**LOC101253039 (60S ribosomal protein L4 C-terminal domain-containing protein) in Solanum lycopersicum**

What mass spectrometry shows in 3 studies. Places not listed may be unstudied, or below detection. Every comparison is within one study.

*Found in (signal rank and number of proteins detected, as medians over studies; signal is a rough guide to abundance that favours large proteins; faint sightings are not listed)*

leaf	no. 420 of 2100 (1 study)
stamen	no. 430 of 2100 (1 study)

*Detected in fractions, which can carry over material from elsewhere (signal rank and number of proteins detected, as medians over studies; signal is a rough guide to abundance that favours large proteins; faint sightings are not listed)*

phloem exudate	no. 350 of 1900 (1 study)